Tubulin beta-3 chain (betaTub60D) in Drosophila melanogaster

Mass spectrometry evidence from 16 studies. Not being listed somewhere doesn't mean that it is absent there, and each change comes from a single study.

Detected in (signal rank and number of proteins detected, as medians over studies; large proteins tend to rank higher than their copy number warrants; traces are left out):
- S2R+ cells: #100 of 4200 (1 study)
- S2 cells (Drosophila melanogaster with Cricket paralysis virus): #180 of 1400 (1 study)
- S2 cells: #180 of 1400 (1 study)
- testis: #460 of 5700 (1 study)
- midgut: #450 of 1900 (2 studies, 82 to 810)
- flight muscle: #1200 of 2200 (1 study)
- whole body: #2000 of 4900 (2 studies, 1600 to 2300)
- prepupa: #3000 of 6900 (1 study)
- larva: #2600 of 5100 (2 studies, 1700 to 3500)
- head: #3200 of 5800 (2 studies, 3200 to 3300)

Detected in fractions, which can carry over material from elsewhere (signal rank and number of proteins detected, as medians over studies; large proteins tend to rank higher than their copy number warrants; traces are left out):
- L2-4 cells, cytoplasm: #180 of 3300 (1 study)
- L2-4 cells, membranes: #280 of 3900 (1 study)
- Kc167 cells, nucleus: #320 of 3600 (1 study)
- L2-4 cells, soluble nuclear extract: #340 of 3800 (1 study)
- L2-4 cells, chromatin: #460 of 3400 (1 study)
- L2-4 cells, final pellet: #650 of 3300 (1 study)
- S2 cells, lipid droplets: #1100 of 4100 (1 study)

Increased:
- salm knockdown vs wild type — indirect flight muscles of adult Drosophila melanogaster — 1.5-fold (n=2)
- POLγ exonuclease-deficient mtDNA mutator vs tamas wild-type control — whole third instar Drosophila melanogaster larvae — 1.8-fold (n=4)
- 0 h RPF vs -4 h RPF — midguts of w1118 Drosophila melanogaster animals — 1.6-fold (n=4)
- Piwi knockdown vs EGFP control knockdown — chromatin-enriched fraction of Drosophila ovarian somatic cells (OSCs) — 2.6-fold (n=3)

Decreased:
- heterozygous atg2 mutation vs mtDNA mutator alone — whole third instar Drosophila melanogaster larvae — 2.6-fold (n=4)
- heterozygous dilp1 mutation vs mtDNA mutator alone — whole third instar Drosophila melanogaster larvae — 2.5-fold (n=4)
- heterozygous tim14 mutation vs mtDNA mutator alone — whole third instar Drosophila melanogaster larvae — 2.1-fold (n=4)